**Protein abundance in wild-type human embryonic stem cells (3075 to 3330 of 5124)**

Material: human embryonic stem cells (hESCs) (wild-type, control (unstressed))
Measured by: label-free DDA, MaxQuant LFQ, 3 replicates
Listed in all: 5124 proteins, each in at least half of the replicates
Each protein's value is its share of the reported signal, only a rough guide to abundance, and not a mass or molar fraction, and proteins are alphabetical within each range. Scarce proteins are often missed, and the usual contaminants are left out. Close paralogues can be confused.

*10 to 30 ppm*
AARSD1 (Alanyl-tRNA editing protein Aarsd1) [Q9BTE6]; ABCC1 (Multidrug resistance-associated protein 1) [P33527]; ACAD11 (Acyl-CoA dehydrogenase family member 11) [Q709F0]; ACAD9 (Complex I assembly factor ACAD9, mitochondrial) [Q9H845]; ACP2 (Lysosomal acid phosphatase) [P11117]; ACTR8 (Actin-related protein 8) [Q9H981]; AFG2A (ATPase family gene 2 protein homolog A) [Q8NB90]; AGPAT5 (1-acyl-sn-glycerol-3-phosphate acyltransferase epsilon) [Q9NUQ2].
AKAP13 (A-kinase anchor protein 13) [Q12802]; AKAP9 (A-kinase anchor protein 9) [Q99996]; AKR7A2 (Aflatoxin B1 aldehyde reductase member 2) [O43488]; APPL1 (DCC-interacting protein 13-alpha) [Q9UKG1]; ARAP3 (Arf-GAP with Rho-GAP domain, ANK repeat and PH domain-containing protein 3) [Q8WWN8]; ARFIP2 (Arfaptin-2) [P53365]; ARGLU1 (Arginine and glutamate-rich protein 1) [Q9NWB6]; ARHGAP12 (Rho GTPase-activating protein 12) [Q8IWW6].
ARHGEF16 (Rho guanine nucleotide exchange factor 16) [Q5VV41]; ARMC8 (Armadillo repeat-containing protein 8) [Q8IUR7]; ARSB (Arylsulfatase B) [P15848]; ATAD2 (ATPase family AAA domain-containing protein 2) [Q6PL18]; ATG3 (Ubiquitin-like-conjugating enzyme ATG3) [Q9NT62]; ATG4B (Cysteine protease ATG4B) [Q9Y4P1]; ATR (Serine/threonine-protein kinase ATR) [Q13535]; AUP1 (Lipid droplet-regulating VLDL assembly factor AUP1) [Q9Y679].
BAIAP2L1 (BAR/IMD domain-containing adapter protein 2-like 1) [Q9UHR4]; BCOR (BCL-6 corepressor) [Q6W2J9]; BOD1L1 (Biorientation of chromosomes in cell division protein 1-like 1) [Q8NFC6]; BUD13 (BUD13 homolog) [Q9BRD0]; CAPG (Macrophage-capping protein) [P40121]; CCNH (Cyclin-H) [P51946]; CD2BP2 (CD2 antigen cytoplasmic tail-binding protein 2) [O95400]; CDK18 (Cyclin-dependent kinase 18) [Q07002].
CDK2AP1/CDK2AP2 (Cyclin-dependent kinase 2-associated protein 1) [O14519]; CEP131 (Centrosomal protein of 131 kDa) [Q9UPN4]; CEP43 (Centrosomal protein 43) [O95684]; CHEK2 (Serine/threonine-protein kinase Chk2) [O96017]; CKAP2 (Cytoskeleton-associated protein 2) [Q8WWK9]; CLPP (ATP-dependent Clp protease proteolytic subunit, mitochondrial) [Q16740]; CNOT7 (CCR4-NOT transcription complex subunit 7) [Q9UIV1]; COG7 (Conserved oligomeric Golgi complex subunit 7) [P83436].
COG8 (Conserved oligomeric Golgi complex subunit 8) [Q96MW5]; COQ5 (2-methoxy-6-polyprenyl-1,4-benzoquinol methylase, mitochondrial) [Q5HYK3]; CRIPTO3/CRIPTO (Protein CRIPTO3) [P51864]; CRK (Adapter molecule crk) [P46108]; CTDP1 (RNA polymerase II subunit A C-terminal domain phosphatase) [Q9Y5B0]; CUSTOS (Protein CUSTOS) [Q96C57]; CYFIP2 (Cytoplasmic FMR1-interacting protein 2) [Q96F07]; DGCR8 (Microprocessor complex subunit DGCR8) [Q8WYQ5].
DNAJC19 (Mitochondrial import inner membrane translocase subunit TIM14) [Q96DA6]; DYNC1LI2 (Cytoplasmic dynein 1 light intermediate chain 2) [O43237]; EIF4E2 (Eukaryotic translation initiation factor 4E type 2) [O60573]; EMC3 (ER membrane protein complex subunit 3) [Q9P0I2]; EPN2 (Epsin-2) [O95208]; EXOC5 (Exocyst complex component 5) [O00471]; FAM50A (Protein FAM50A) [Q14320]; FHL1 (Four and a half LIM domains protein 1) [Q13642].
FLAD1 (FAD synthase) [Q8NFF5]; FMNL2 (Formin-like protein 2) [Q96PY5]; FNTA (Protein farnesyltransferase/geranylgeranyltransferase type-1 subunit alpha) [P49354]; FOCAD (Focadhesin) [Q5VW36]; FOXRED1 (FAD-dependent oxidoreductase domain-containing protein 1) [Q96CU9]; FREM2 (FRAS1-related extracellular matrix protein 2) [Q5SZK8]; FXN (Frataxin, mitochondrial) [Q16595]; FXR2 (RNA-binding protein FXR2) [P51116].
GCLC (Glutamate--cysteine ligase catalytic subunit) [P48506]; GDF3 (Growth/differentiation factor 3) [Q9NR23]; GGCX (Vitamin K-dependent gamma-carboxylase) [P38435]; GINS2 (DNA replication complex GINS protein PSF2) [Q9Y248]; GINS3 (DNA replication complex GINS protein PSF3) [Q9BRX5]; GMPPA (Mannose-1-phosphate guanylyltransferase regulatory subunit alpha) [Q96IJ6]; GMPPB (Mannose-1-phosphate guanylyltransferase catalytic subunit beta) [Q9Y5P6]; GOPC (Golgi-associated PDZ and coiled-coil motif-containing protein) [Q9HD26].
GPM6B (Glycoprotein M6B) [B7Z613]; GSK3A (Glycogen synthase kinase-3 alpha) [P49840]; GSS (Glutathione synthetase) [P48637]; GSTK1 (Glutathione S-transferase kappa 1) [Q9Y2Q3]; GSTZ1 (Maleylacetoacetate isomerase) [O43708]; GTF2B (Transcription initiation factor IIB) [Q00403]; GTF2E1 (General transcription factor IIE subunit 1) [P29083]; GTF2H2C/GTF2H2 (General transcription factor IIH subunit 2-like protein) [Q6P1K8].
GTF2H4 (General transcription factor IIH subunit 4) [Q92759]; GXYLT1 (Glucoside xylosyltransferase 1) [Q4G148]; HDAC7 (Histone deacetylase 7) [Q8WUI4]; HEATR3 (HEAT repeat-containing protein 3) [Q7Z4Q2]; HERC4 (Probable E3 ubiquitin-protein ligase HERC4) [Q5GLZ8]; HMGCR (3-hydroxy-3-methylglutaryl-coenzyme A reductase) [P04035]; HMGN5 (High mobility group nucleosome-binding domain-containing protein 5) [P82970]; HOMER1 (Homer protein homolog 1) [Q86YM7].
HPF1 (Histone PARylation factor 1) [Q9NWY4]; HSPE1-MOB4 (10 kDa heat shock protein, mitochondrial) [S4R3N1]; IFT27 (Intraflagellar transport protein 27 homolog) [Q9BW83]; IGF1R (Insulin-like growth factor 1 receptor) [P08069]; IKBIP (Inhibitor of nuclear factor kappa-B kinase-interacting protein) [Q70UQ0]; INTS11 (Integrator complex subunit 11) [Q5TA45]; INTS14 (Integrator complex subunit 14) [Q96SY0]; INTS8 (Integrator complex subunit 8) [Q75QN2].
ISCU (Iron-sulfur cluster assembly enzyme ISCU) [Q9H1K1]; ISOC1 (Isochorismatase domain-containing protein 1) [Q96CN7]; JADE1 (Protein Jade-1) [Q6IE81]; KDM2A (Lysine-specific demethylase 2A) [Q9Y2K7]; KDM4B (Lysine-specific demethylase 4B) [O94953]; KDR (Vascular endothelial growth factor receptor 2) [P35968]; KIAA1671 (Uncharacterized protein KIAA1671) [Q9BY89]; KIDINS220 (Kinase D-interacting substrate of 220 kDa) [Q9ULH0].
KIN (DNA/RNA-binding protein KIN17) [O60870]; LDAH (Lipid droplet-associated hydrolase) [Q9H6V9]; LIMS1/LIMS2 (LIM and senescent cell antigen-like-containing domain protein 1) [P48059]; LMO7 (LIM domain only protein 7) [Q8WWI1]; MAP2K6 (Dual specificity mitogen-activated protein kinase kinase 6) [P52564]; MAP7 (Ensconsin) [Q14244]; MAP7D3 (MAP7 domain-containing protein 3) [Q8IWC1]; MAPK14 (Mitogen-activated protein kinase 14) [Q16539].
MBOAT7 (Membrane-bound acylglycerophosphatidylinositol O-acyltransferase MBOAT7) [Q96N66]; MCAT (Malonyl-CoA-acyl carrier protein transacylase, mitochondrial) [Q8IVS2]; MCFD2 (Multiple coagulation factor deficiency protein 2) [Q8NI22]; MED4 (Mediator of RNA polymerase II transcription subunit 4) [Q9NPJ6]; METTL16 (RNA N(6)-adenosine-methyltransferase METTL16) [Q86W50]; MEX3A (RNA-binding protein MEX3A) [A1L020]; MICU2 (Calcium uptake protein 2, mitochondrial) [Q8IYU8]; MOB1A/MOB1B (MOB kinase activator 1A) [Q9H8S9].
MORC3 (MORC family CW-type zinc finger protein 3) [Q14149]; MOSPD2 (Motile sperm domain-containing protein 2) [Q8NHP6]; MPDU1 (Mannose-P-dolichol utilization defect 1 protein) [O75352]; MRFAP1 (MORF4 family-associated protein 1) [Q9Y605]; MRPL33 (Large ribosomal subunit protein bL33m) [O75394]; MRPL53 (Large ribosomal subunit protein mL53) [Q96EL3]; MRPS30 (Large ribosomal subunit protein mL65) [Q9NP92]; MRPS33 (Small ribosomal subunit protein mS33) [Q9Y291].
MYLK (Myosin light chain kinase, smooth muscle) [Q15746]; NAA35 (N-alpha-acetyltransferase 35, NatC auxiliary subunit) [Q5VZE5]; NBN (Nibrin) [O60934]; NCBP3 (Nuclear cap-binding protein subunit 3) [Q53F19]; NCDN (Neurochondrin) [Q9UBB6]; NCOR2 (Nuclear receptor corepressor 2) [Q9Y618]; NDUFAF4 (NADH dehydrogenase [ubiquinone] 1 alpha subcomplex assembly factor 4) [Q9P032]; NDUFC2/NDUFC2-KCTD14 (NADH dehydrogenase [ubiquinone] 1 subunit C2) [O95298].
NECTIN1 (Nectin-1) [Q15223]; NOA1 (Nitric oxide-associated protein 1) [Q8NC60]; NPC1 (NPC intracellular cholesterol transporter 1) [O15118]; NSD2 (Histone-lysine N-methyltransferase NSD2) [O96028]; NSMCE3 (Non-structural maintenance of chromosomes element 3 homolog) [Q96MG7]; NT5C2 (Cytosolic purine 5'-nucleotidase) [P49902]; NUDT10 (Diphosphoinositol polyphosphate phosphohydrolase 3-alpha) [Q8NFP7]; OGFOD1 (Prolyl 3-hydroxylase OGFOD1) [Q8N543].
OS9 (Protein OS-9) [Q13438]; OSBPL1A (Oxysterol-binding protein-related protein 1) [Q9BXW6]; P3H3 (Prolyl 3-hydroxylase 3) [Q8IVL6]; PALD1 (Paladin) [Q9ULE6]; PAXIP1 (PAX-interacting protein 1) [Q6ZW49]; PDE12 (2',5'-phosphodiesterase 12) [Q6L8Q7]; PDP1 ([Pyruvate dehydrogenase [acetyl-transferring]]-phosphatase 1, mitochondrial) [Q9P0J1]; PDZD4 (PDZ domain-containing protein 4) [Q76G19].
PEX19/DCAF8 (Peroxisomal biogenesis factor 19) [P40855]; PFDN4 (Prefoldin subunit 4) [Q9NQP4]; PGM2 (Phosphopentomutase) [Q96G03]; PGM2L1 (Glucose 1,6-bisphosphate synthase) [Q6PCE3]; PHAX (Phosphorylated adapter RNA export protein) [Q9H814]; PHF8 (Histone lysine demethylase PHF8) [Q9UPP1]; PI4K2A (Phosphatidylinositol 4-kinase type 2-alpha) [Q9BTU6]; PIK3C3 (Phosphatidylinositol 3-kinase catalytic subunit type 3) [Q8NEB9].
PKP3 (Plakophilin-3) [Q9Y446]; PKP4 (Plakophilin-4) [Q99569]; PLEKHO2 (Pleckstrin homology domain-containing family O member 2) [Q8TD55]; PLIN2 (Perilipin-2) [Q99541]; PNPLA6 (Patatin-like phospholipase domain-containing protein 6) [Q8IY17]; POLA2 (DNA polymerase alpha subunit B) [Q14181]; POLD3 (DNA polymerase delta subunit 3) [Q15054]; POLR3B (DNA-directed RNA polymerase III subunit RPC2) [Q9NW08].
POP4 (Ribonuclease P protein subunit p29) [O95707]; PPHLN1 (Periphilin 1) [F8W0Q9]; PPIL2 (RING-type E3 ubiquitin-protein ligase PPIL2) [Q13356]; PPOX (Protoporphyrinogen oxidase) [P50336]; PRCC (Proline-rich protein PRCC) [Q92733]; PRKCD (Protein kinase C delta type) [Q05655]; PRPS2 (Ribose-phosphate pyrophosphokinase 2) [P11908]; PSMD9 (26S proteasome non-ATPase regulatory subunit 9) [O00233].
PTPN12 (Tyrosine-protein phosphatase non-receptor type 12) [Q05209]; PTPN2 (Tyrosine-protein phosphatase non-receptor type 2) [P17706]; PTPN6 (Tyrosine-protein phosphatase non-receptor type 6) [P29350]; PTPRK (Receptor-type tyrosine-protein phosphatase kappa) [Q15262]; PTRHD1 (Putative peptidyl-tRNA hydrolase PTRHD1) [Q6GMV3]; RAB3B (Ras-related protein Rab-3B) [P20337]; RAB5A (Ras-related protein Rab-5A) [P20339]; RALGAPB (Ral GTPase-activating protein subunit beta) [Q86X10].
RAP2C/RAP2A (Ras-related protein Rap-2c) [Q9Y3L5]; RBM33 (RNA-binding protein 33) [Q96EV2]; RBM45 (RNA-binding protein 45) [Q8IUH3]; RBMXL1 (RNA binding motif protein, X-linked-like-1) [Q96E39]; RBP1 (Retinol-binding protein 1) [P09455]; REPS1 (RalBP1-associated Eps domain-containing protein 1) [Q96D71]; RETREG3 (Reticulophagy regulator 3) [Q86VR2]; RNASEH2A (Ribonuclease H2 subunit A) [O75792].
RNASET2 (Ribonuclease T2) [O00584]; RNF114 (E3 ubiquitin-protein ligase RNF114) [Q9Y508]; RPP38 (Ribonuclease P protein subunit p38) [P78345]; RPUSD2 (Pseudouridylate synthase RPUSD2) [Q8IZ73]; RRAGA/RRAGB (Ras-related GTP-binding protein A) [Q7L523]; SAP30BP (SAP30-binding protein) [Q9UHR5]; SCYL1 (N-terminal kinase-like protein) [Q96KG9]; SCYL2 (SCY1-like protein 2) [Q6P3W7].
SEC61B (Protein transport protein Sec61 subunit beta) [P60468]; SERPINE1 (Plasminogen activator inhibitor 1) [P05121]; SERPINE2 (Glia-derived nexin) [P07093]; SETDB1 (Histone-lysine N-methyltransferase SETDB1) [Q15047]; SETX (Probable helicase senataxin) [Q7Z333]; SH3BP1 (SH3 domain-binding protein 1) [Q9Y3L3]; SLC44A1 (Choline transporter-like protein 1) [Q8WWI5]; SLC7A1 (High affinity cationic amino acid transporter 1) [P30825].
SLK (STE20-like serine/threonine-protein kinase) [Q9H2G2]; SNTB2 (Beta-2-syntrophin) [Q13425]; SPAG7 (Sperm-associated antigen 7) [O75391]; SPAG9 (C-Jun-amino-terminal kinase-interacting protein 4) [O60271]; SPECC1L (Cytospin-A) [Q69YQ0]; SRP19 (Signal recognition particle 19 kDa protein) [P09132]; SSU72 (RNA polymerase II subunit A C-terminal domain phosphatase SSU72) [Q9NP77]; STK24 (Serine/threonine-protein kinase 24) [Q9Y6E0].
STX6 (Syntaxin-6) [O43752]; SUPT4H1 (Transcription elongation factor SPT4) [P63272]; SYF2 (Pre-mRNA-splicing factor SYF2) [O95926]; TAX1BP3 (Tax1-binding protein 3) [O14907]; TBC1D4 (TBC1 domain family member 4) [O60343]; TBCC (Tubulin-specific chaperone C) [Q15814]; THBS1 (Thrombospondin-1) [P07996]; TKFC (Triokinase/FMN cyclase) [Q3LXA3].
TMED4 (Transmembrane emp24 domain-containing protein 4) [Q7Z7H5]; TMEM209 (Transmembrane protein 209) [Q96SK2]; TMEM87A (Transmembrane protein 87A) [Q8NBN3]; TMTC3 (Protein O-mannosyl-transferase TMTC3) [Q6ZXV5]; TRABD (TraB domain-containing protein) [Q9H4I3]; TRAF2 (TNF receptor-associated factor 2) [Q12933]; TRMT5 (tRNA (guanine(37)-N(1))-methyltransferase) [Q32P41]; TRMT6 (tRNA (adenine(58)-N(1))-methyltransferase non-catalytic subunit TRM6) [Q9UJA5].
TSG101 (Tumor susceptibility gene 101 protein) [Q99816]; TST (Thiosulfate sulfurtransferase) [Q16762]; UBA5 (Ubiquitin-like modifier-activating enzyme 5) [Q9GZZ9]; UBAC2 (Ubiquitin-associated domain-containing protein 2) [Q8NBM4]; UBFD1 (Ubiquitin domain-containing protein UBFD1) [O14562]; UBQLN2 (Ubiquilin-2) [Q9UHD9]; UBR2 (E3 ubiquitin-protein ligase UBR2) [Q8IWV8]; UHRF2 (E3 ubiquitin-protein ligase UHRF2) [Q96PU4].
WASF2 (Actin-binding protein WASF2) [Q9Y6W5]; WASHC4 (WASH complex subunit 4) [Q2M389]; WASHC5 (WASH complex subunit 5) [Q12768]; WDR11 (WD repeat-containing protein 11) [Q9BZH6]; WDR70 (WD repeat-containing protein 70) [Q9NW82]; YAP1 (Transcriptional coactivator YAP1) [P46937]; YEATS4 (YEATS domain-containing protein 4) [O95619]; YTHDC2 (3'-5' RNA helicase YTHDC2) [Q9H6S0].
YTHDF1 (YTH domain-containing family protein 1) [Q9BYJ9]; YY1/YY2 (Transcriptional repressor protein YY1) [P25490]; ZNF24 (Zinc finger protein 24) [P17028]; ZNF593 (Zinc finger protein 593) [O00488]; ZNF622 (Cytoplasmic 60S subunit biogenesis factor ZNF622) [Q969S3]; ZNF644 (Zinc finger protein 644) [Q9H582]; ZPR1 (Zinc finger protein ZPR1) [O75312]; ZSCAN10 (Zinc finger and SCAN domain-containing protein 10) [Q96SZ4].